## LOC123054409 (Plant heme peroxidase family profile domain-containing protein) in Triticum aestivum

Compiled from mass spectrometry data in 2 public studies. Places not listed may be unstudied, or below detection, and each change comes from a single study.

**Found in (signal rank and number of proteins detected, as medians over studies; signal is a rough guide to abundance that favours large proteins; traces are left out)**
leaf; #1300 of 4100 (1 study)

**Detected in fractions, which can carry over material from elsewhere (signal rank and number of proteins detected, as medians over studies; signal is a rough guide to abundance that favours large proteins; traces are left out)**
leaf, chloroplasts; #22 of 550 (1 study)

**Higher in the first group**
drought (20% PEG-6000, 8 days) vs control, in leaves of hydroponically grown wheat seedlings (cultivar Leningradskaya 6): 1.4× (n=3)